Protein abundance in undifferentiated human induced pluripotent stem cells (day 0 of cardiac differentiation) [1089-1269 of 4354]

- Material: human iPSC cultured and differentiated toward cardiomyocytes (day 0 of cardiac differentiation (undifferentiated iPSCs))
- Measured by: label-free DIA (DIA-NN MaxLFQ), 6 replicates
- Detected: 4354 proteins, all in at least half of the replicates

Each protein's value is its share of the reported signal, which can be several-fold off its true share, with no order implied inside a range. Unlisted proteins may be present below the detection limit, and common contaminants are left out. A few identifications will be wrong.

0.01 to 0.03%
{"Gene": "ACSL3", "Accession": "O95573", "Name": "Fatty acid CoA ligase Acsl3"}
{"Gene": "ADRM1", "Accession": "Q16186", "Name": "Proteasomal ubiquitin receptor ADRM1"}
{"Gene": "AIMP2", "Accession": "Q13155", "Name": "Aminoacyl tRNA synthase complex-interacting multifunctional protein 2"}
{"Gene": "ALPL", "Accession": "P05186", "Name": "Alkaline phosphatase, tissue-nonspecific isozyme"}
{"Gene": "AP2A1", "Accession": "O95782", "Name": "AP-2 complex subunit alpha-1"}
{"Gene": "APMAP", "Accession": "Q9HDC9", "Name": "Adipocyte plasma membrane-associated protein"}
{"Gene": "ARPC5", "Accession": "O15511", "Name": "Actin-related protein 2/3 complex subunit 5"}
{"Gene": "ARPP19", "Accession": "P56211", "Name": "cAMP-regulated phosphoprotein 19"}
{"Gene": "ATP1B1", "Accession": "P05026", "Name": "Sodium/potassium-transporting ATPase subunit beta-1"}
{"Gene": "ATP6V0D1", "Accession": "P61421", "Name": "V-type proton ATPase subunit d 1"}
{"Gene": "ATXN2L", "Accession": "Q8WWM7", "Name": "Ataxin-2-like protein"}
{"Gene": "BCCIP", "Accession": "Q9P287", "Name": "BRCA2 and CDKN1A-interacting protein"}
{"Gene": "BLVRA", "Accession": "P53004", "Name": "Biliverdin reductase A"}
{"Gene": "CAPG", "Accession": "P40121", "Name": "Macrophage-capping protein"}
{"Gene": "CDC123", "Accession": "O75794", "Name": "Translation initiation factor eIF2 assembly protein"}
{"Gene": "CFDP1", "Accession": "Q9UEE9", "Name": "Craniofacial development protein 1"}
{"Gene": "CHCHD3", "Accession": "Q9NX63", "Name": "MICOS complex subunit MIC19"}
{"Gene": "CHTOP", "Accession": "Q9Y3Y2", "Name": "Chromatin target of PRMT1 protein"}
{"Gene": "CIRBP", "Accession": "Q14011", "Name": "Cold-inducible RNA-binding protein"}
{"Gene": "CLINT1", "Accession": "Q14677", "Name": "Clathrin interactor 1"}
{"Gene": "CNPY2", "Accession": "Q9Y2B0", "Name": "Protein canopy homolog 2"}
{"Gene": "COPS8", "Accession": "Q99627", "Name": "COP9 signalosome complex subunit 8"}
{"Gene": "COTL1", "Accession": "Q14019", "Name": "Coactosin-like protein"}
{"Gene": "CPNE3", "Accession": "O75131", "Name": "Copine-3"}
{"Gene": "CPSF3", "Accession": "Q9UKF6", "Name": "Cleavage and polyadenylation specificity factor subunit 3"}
{"Gene": "CRMP1", "Accession": "Q14194", "Name": "Dihydropyrimidinase-related protein 1"}
{"Gene": "CYB5R3", "Accession": "P00387", "Name": "NADH-cytochrome b5 reductase 3"}
{"Gene": "CYCS", "Accession": "P99999", "Name": "Cytochrome c"}
{"Gene": "CZIB", "Accession": "Q9NWV4", "Name": "CXXC motif containing zinc binding protein"}
{"Gene": "DCTN2", "Accession": "Q13561", "Name": "Dynactin subunit 2"}
{"Gene": "DDAH2", "Accession": "O95865", "Name": "Putative hydrolase DDAH2"}
{"Gene": "DDX47", "Accession": "Q9H0S4", "Name": "Probable ATP-dependent RNA helicase DDX47"}
{"Gene": "DIABLO", "Accession": "Q9NR28", "Name": "Diablo IAP-binding mitochondrial protein"}
{"Gene": "DNAJB1", "Accession": "P25685", "Name": "DnaJ homolog subfamily B member 1"}
{"Gene": "DNAJC7", "Accession": "Q99615", "Name": "DnaJ homolog subfamily C member 7"}
{"Gene": "DNAJC8", "Accession": "O75937", "Name": "DnaJ homolog subfamily C member 8"}
{"Gene": "DNM1L", "Accession": "O00429", "Name": "Dynamin-1-like protein"}
{"Gene": "DNM2", "Accession": "P50570", "Name": "Dynamin-2"}
{"Gene": "DNMT3A", "Accession": "Q9Y6K1", "Name": "DNA (cytosine-5)-methyltransferase 3A"}
{"Gene": "DPM1", "Accession": "O60762", "Name": "Dolichol-phosphate mannosyltransferase subunit 1"}
{"Gene": "DR1", "Accession": "Q01658", "Name": "Protein Dr1"}
{"Gene": "DSG2", "Accession": "Q14126", "Name": "Desmoglein-2"}
{"Gene": "EBNA1BP2", "Accession": "Q99848", "Name": "Probable rRNA-processing protein EBP2"}
{"Gene": "ECH1", "Accession": "Q13011", "Name": "Delta(3,5)-Delta(2,4)-dienoyl-CoA isomerase, mitochondrial"}
{"Gene": "ECI1", "Accession": "P42126", "Name": "Enoyl-CoA delta isomerase 1, mitochondrial"}
{"Gene": "ECPAS", "Accession": "Q5VYK3", "Name": "Proteasome adapter and scaffold protein ECM29"}
{"Gene": "EIF4G2", "Accession": "P78344", "Name": "Eukaryotic translation initiation factor 4 gamma 2"}
{"Gene": "ENO2", "Accession": "P09104", "Name": "Gamma-enolase"}
{"Gene": "EPCAM", "Accession": "P16422", "Name": "Epithelial cell adhesion molecule"}
{"Gene": "ERP44", "Accession": "Q9BS26", "Name": "Endoplasmic reticulum resident protein 44"}
{"Gene": "ETFB", "Accession": "P38117", "Name": "Electron transfer flavoprotein subunit beta"}
{"Gene": "FADS2", "Accession": "O95864", "Name": "Acyl-CoA 6-desaturase"}
{"Gene": "FAM98B", "Accession": "Q52LJ0", "Name": "Protein FAM98B"}
{"Gene": "FARSA", "Accession": "Q9Y285", "Name": "Phenylalanine--tRNA ligase alpha subunit"}
{"Gene": "FGF2", "Accession": "P09038", "Name": "Fibroblast growth factor 2"}
{"Gene": "G3BP2", "Accession": "Q9UN86", "Name": "Ras GTPase-activating protein-binding protein 2"}
{"Gene": "GAL", "Accession": "P22466", "Name": "Galanin peptides"}
{"Gene": "GCDH", "Accession": "Q92947", "Name": "Glutaryl-CoA dehydrogenase, mitochondrial"}
{"Gene": "GDI1", "Accession": "P31150", "Name": "Rab GDP dissociation inhibitor alpha"}
{"Gene": "GGH", "Accession": "Q92820", "Name": "Gamma-glutamyl hydrolase"}
{"Gene": "GLRX5", "Accession": "Q86SX6", "Name": "Glutaredoxin-related protein 5, mitochondrial"}
{"Gene": "GMFB", "Accession": "P60983", "Name": "Glia maturation factor beta"}
{"Gene": "GNAI3", "Accession": "P08754", "Name": "Guanine nucleotide-binding protein G(i) subunit alpha-3"}
{"Gene": "GNG10", "Accession": "P50151", "Name": "Guanine nucleotide-binding protein G(I)/G(S)/G(O) subunit gamma-10"}
{"Gene": "GNL3", "Accession": "Q9BVP2", "Name": "Guanine nucleotide-binding protein-like 3"}
{"Gene": "GRB2", "Accession": "P62993", "Name": "Growth factor receptor-bound protein 2"}
{"Gene": "GRWD1", "Accession": "Q9BQ67", "Name": "Glutamate-rich WD repeat-containing protein 1"}
{"Gene": "GSPT2", "Accession": "Q8IYD1", "Name": "Eukaryotic peptide chain release factor GTP-binding subunit ERF3B"}
{"Gene": "GTF2F2", "Accession": "P13984", "Name": "General transcription factor IIF subunit 2"}
{"Gene": "GTPBP4", "Accession": "Q9BZE4", "Name": "GTP-binding protein 4"}
{"Gene": "GYG2", "Accession": "O15488", "Name": "Glycogenin-2"}
{"Gene": "H1-0", "Accession": "P07305", "Name": "Histone H1.0"}
{"Gene": "HDGFL2", "Accession": "Q7Z4V5", "Name": "Hepatoma-derived growth factor-related protein 2"}
{"Gene": "HDLBP", "Accession": "Q00341", "Name": "Vigilin"}
{"Gene": "HK2", "Accession": "P52789", "Name": "Hexokinase-2"}
{"Gene": "HM13", "Accession": "Q8TCT9", "Name": "Signal peptide peptidase"}
{"Gene": "HNRNPH2", "Accession": "P55795", "Name": "Heterogeneous nuclear ribonucleoprotein H2"}
{"Gene": "HSPBP1", "Accession": "Q9NZL4", "Name": "Hsp70-binding protein 1"}
{"Gene": "IDE", "Accession": "P14735", "Name": "Insulin-degrading enzyme"}
{"Gene": "IDI1", "Accession": "Q13907", "Name": "Isopentenyl-diphosphate Delta-isomerase 1"}
{"Gene": "IPO4", "Accession": "Q8TEX9", "Name": "Importin-4"}
{"Gene": "ISOC1", "Accession": "Q96CN7", "Name": "Isochorismatase domain-containing protein 1"}
{"Gene": "IST1", "Accession": "P53990", "Name": "IST1 homolog"}
{"Gene": "KDM1A", "Accession": "O60341", "Name": "Lysine-specific histone demethylase 1A"}
{"Gene": "KIF5B", "Accession": "P33176", "Name": "Kinesin-1 heavy chain"}
{"Gene": "KPNA6/KPNA1", "Accession": "O60684", "Name": "Importin subunit alpha-7"}
{"Gene": "LAMTOR3", "Accession": "Q9UHA4", "Name": "Ragulator complex protein LAMTOR3"}
{"Gene": "LAS1L", "Accession": "Q9Y4W2", "Name": "Ribosomal biogenesis protein LAS1L"}
{"Gene": "LGALS3BP", "Accession": "Q08380", "Name": "Galectin-3-binding protein"}
{"Gene": "LMNA", "Accession": "P02545", "Name": "Prelamin-A/C"}
{"Gene": "LPCAT1", "Accession": "Q8NF37", "Name": "Lysophosphatidylcholine acyltransferase 1"}
{"Gene": "LUC7L", "Accession": "Q9NQ29", "Name": "Putative RNA-binding protein Luc7-like 1"}
{"Gene": "MANF", "Accession": "P55145", "Name": "Mesencephalic astrocyte-derived neurotrophic factor"}
{"Gene": "METAP2", "Accession": "P50579", "Name": "Methionine aminopeptidase 2"}
{"Gene": "MGST3", "Accession": "O14880", "Name": "Glutathione S-transferase 3, mitochondrial"}
{"Gene": "MTAP", "Accession": "Q13126", "Name": "S-methyl-5'-thioadenosine phosphorylase"}
{"Gene": "MYEF2", "Accession": "Q9P2K5", "Name": "Myelin expression factor 2"}
{"Gene": "NAA50", "Accession": "Q9GZZ1", "Name": "N-alpha-acetyltransferase 50"}
{"Gene": "NDUFA13", "Accession": "Q9P0J0", "Name": "NADH dehydrogenase [ubiquinone] 1 alpha subcomplex subunit 13"}
{"Gene": "NDUFS3", "Accession": "O75489", "Name": "NADH dehydrogenase [ubiquinone] iron-sulfur protein 3, mitochondrial"}
{"Gene": "NES", "Accession": "P48681", "Name": "Nestin"}
{"Gene": "NIFK", "Accession": "Q9BYG3", "Name": "MKI67 FHA domain-interacting nucleolar phosphoprotein"}
{"Gene": "NLGN4X", "Accession": "Q8N0W4", "Name": "Neuroligin-4, X-linked"}
{"Gene": "NLRP2", "Accession": "Q9NX02", "Name": "NACHT, LRR and PYD domains-containing protein 2"}
{"Gene": "NOC2L", "Accession": "Q9Y3T9", "Name": "Nucleolar complex protein 2 homolog"}
{"Gene": "NOMO1", "Accession": "Q15155", "Name": "BOS complex subunit NOMO1"}
{"Gene": "NUDCD1", "Accession": "Q96RS6", "Name": "NudC domain-containing protein 1"}
{"Gene": "NUP107", "Accession": "P57740", "Name": "Nuclear pore complex protein Nup107"}
{"Gene": "NUP37", "Accession": "Q8NFH4", "Name": "Nucleoporin Nup37"}
{"Gene": "NUP54", "Accession": "Q7Z3B4", "Name": "Nucleoporin p54"}
{"Gene": "OCIAD2", "Accession": "Q56VL3", "Name": "OCIA domain-containing protein 2"}
{"Gene": "OGT", "Accession": "O15294", "Name": "UDP-N-acetylglucosamine--peptide N-acetylglucosaminyltransferase 110 kDa subunit"}
{"Gene": "OXSR1", "Accession": "O95747", "Name": "Serine/threonine-protein kinase OSR1"}
{"Gene": "PAFAH1B3", "Accession": "Q15102", "Name": "Platelet-activating factor acetylhydrolase IB subunit alpha1"}
{"Gene": "PBDC1", "Accession": "Q9BVG4", "Name": "Protein PBDC1"}
{"Gene": "PCMT1", "Accession": "P22061", "Name": "Protein-L-isoaspartate(D-aspartate) O-methyltransferase"}
{"Gene": "PDCD6IP", "Accession": "Q8WUM4", "Name": "Programmed cell death 6-interacting protein"}
{"Gene": "PDXDC1", "Accession": "Q6P996", "Name": "Pyridoxal-dependent decarboxylase domain-containing protein 1"}
{"Gene": "PELP1", "Accession": "Q8IZL8", "Name": "Proline-, glutamic acid- and leucine-rich protein 1"}
{"Gene": "PFDN4", "Accession": "Q9NQP4", "Name": "Prefoldin subunit 4"}
{"Gene": "PFKM", "Accession": "P08237", "Name": "ATP-dependent 6-phosphofructokinase, muscle type"}
{"Gene": "PIN1", "Accession": "Q13526", "Name": "Peptidyl-prolyl cis-trans isomerase NIMA-interacting 1"}
{"Gene": "PLAA", "Accession": "Q9Y263", "Name": "Phospholipase A-2-activating protein"}
{"Gene": "PLCB3", "Accession": "Q01970", "Name": "1-phosphatidylinositol 4,5-bisphosphate phosphodiesterase beta-3"}
{"Gene": "POLR2E", "Accession": "P19388", "Name": "DNA-directed RNA polymerases I, II, and III subunit RPABC1"}
{"Gene": "POLR2H", "Accession": "P52434", "Name": "DNA-directed RNA polymerases I, II, and III subunit RPABC3"}
{"Gene": "POU5F1", "Accession": "Q01860", "Name": "POU domain, class 5, transcription factor 1"}
{"Gene": "PPIH", "Accession": "O43447", "Name": "Peptidyl-prolyl cis-trans isomerase H"}
{"Gene": "PPP1R12A", "Accession": "O14974", "Name": "Protein phosphatase 1 regulatory subunit 12A"}
{"Gene": "PPP4C", "Accession": "P60510", "Name": "Serine/threonine-protein phosphatase 4 catalytic subunit"}
{"Gene": "PRPF40A", "Accession": "O75400", "Name": "Pre-mRNA-processing factor 40 homolog A"}
{"Gene": "PRPF6", "Accession": "O94906", "Name": "Pre-mRNA-processing factor 6"}
{"Gene": "PSMD10", "Accession": "O75832", "Name": "26S proteasome non-ATPase regulatory subunit 10"}
{"Gene": "PSME2", "Accession": "Q9UL46", "Name": "Proteasome activator complex subunit 2"}
{"Gene": "PSPH", "Accession": "P78330", "Name": "Phosphoserine phosphatase"}
{"Gene": "PTBP2", "Accession": "Q9UKA9", "Name": "Polypyrimidine tract-binding protein 2"}
{"Gene": "PTK7", "Accession": "Q13308", "Name": "Inactive tyrosine-protein kinase 7"}
{"Gene": "PUS7", "Accession": "Q96PZ0", "Name": "Pseudouridylate synthase 7 homolog"}
{"Gene": "QPRT", "Accession": "Q15274", "Name": "Nicotinate-nucleotide pyrophosphorylase [carboxylating]"}
{"Gene": "RAB14", "Accession": "P61106", "Name": "Ras-related protein Rab-14"}
{"Gene": "RAB5A", "Accession": "P20339", "Name": "Ras-related protein Rab-5A"}
{"Gene": "RAB5C", "Accession": "P51148", "Name": "Ras-related protein Rab-5C"}
{"Gene": "RAB9A", "Accession": "P51151", "Name": "Ras-related protein Rab-9A"}
{"Gene": "RAD21", "Accession": "O60216", "Name": "Double-strand-break repair protein rad21 homolog"}
{"Gene": "RDH11", "Accession": "Q8TC12", "Name": "Retinol dehydrogenase 11"}
{"Gene": "RECQL", "Accession": "P46063", "Name": "ATP-dependent DNA helicase Q1"}
{"Gene": "RFC4", "Accession": "P35249", "Name": "Replication factor C subunit 4"}
{"Gene": "RFC5", "Accession": "P40937", "Name": "Replication factor C subunit 5"}
{"Gene": "RHEB", "Accession": "Q15382", "Name": "GTP-binding protein Rheb"}
{"Gene": "RIDA", "Accession": "P52758", "Name": "2-iminobutanoate/2-iminopropanoate deaminase"}
{"Gene": "RPP30", "Accession": "P78346", "Name": "Ribonuclease P protein subunit p30"}
{"Gene": "RRM1", "Accession": "P23921", "Name": "Ribonucleoside-diphosphate reductase large subunit"}
{"Gene": "RRM2", "Accession": "P31350", "Name": "Ribonucleoside-diphosphate reductase subunit M2"}
{"Gene": "SEC23A", "Accession": "Q15436", "Name": "Protein transport protein Sec23A"}
{"Gene": "SEC24C", "Accession": "P53992", "Name": "Protein transport protein Sec24C"}
{"Gene": "SELENBP1", "Accession": "Q13228", "Name": "Methanethiol oxidase"}
{"Gene": "SF3B4", "Accession": "Q15427", "Name": "Splicing factor 3B subunit 4"}
{"Gene": "SMARCA2/SMARCA4", "Accession": "P51531", "Name": "SWI/SNF-related matrix-associated actin-dependent regulator of chromatin subfamily A member 2"}
{"Gene": "SMC4", "Accession": "Q9NTJ3", "Name": "Structural maintenance of chromosomes protein 4"}
{"Gene": "SPARC", "Accession": "P09486", "Name": "SPARC"}
{"Gene": "SPCS2", "Accession": "Q15005", "Name": "Signal peptidase complex subunit 2"}
{"Gene": "SRPK1", "Accession": "Q96SB4", "Name": "SRSF protein kinase 1"}
{"Gene": "SRRT", "Accession": "Q9BXP5", "Name": "Serrate RNA effector molecule homolog"}
{"Gene": "TBCB", "Accession": "Q99426", "Name": "Tubulin-folding cofactor B"}
{"Gene": "TJP1", "Accession": "Q07157", "Name": "Tight junction protein 1"}
{"Gene": "TLN1", "Accession": "Q9Y490", "Name": "Talin-1"}
{"Gene": "TMED2", "Accession": "Q15363", "Name": "Transmembrane emp24 domain-containing protein 2"}
{"Gene": "TNPO3", "Accession": "Q9Y5L0", "Name": "Transportin-3"}
{"Gene": "TOMM70", "Accession": "O94826", "Name": "Mitochondrial import receptor subunit TOM70"}
{"Gene": "TPD52L2", "Accession": "O43399", "Name": "Tumor protein D54"}
{"Gene": "TPP2", "Accession": "P29144", "Name": "Tripeptidyl-peptidase 2"}
{"Gene": "TPR", "Accession": "P12270", "Name": "Nucleoprotein TPR"}
{"Gene": "TTC1", "Accession": "Q99614", "Name": "Tetratricopeptide repeat protein 1"}
{"Gene": "TWF2", "Accession": "Q6IBS0", "Name": "Twinfilin-2"}
{"Gene": "U2AF1", "Accession": "Q01081", "Name": "Splicing factor U2AF 35 kDa subunit"}
{"Gene": "UBLCP1", "Accession": "Q8WVY7", "Name": "Ubiquitin-like domain-containing CTD phosphatase 1"}
{"Gene": "UBR4", "Accession": "Q5T4S7", "Name": "E3 ubiquitin-protein ligase UBR4"}
{"Gene": "UMPS", "Accession": "P11172", "Name": "Uridine 5'-monophosphate synthase"}
{"Gene": "WDR18", "Accession": "Q9BV38", "Name": "WD repeat-containing protein 18"}
{"Gene": "XPO5", "Accession": "Q9HAV4", "Name": "Exportin-5"}
{"Gene": "YAP1", "Accession": "P46937", "Name": "Transcriptional coactivator YAP1"}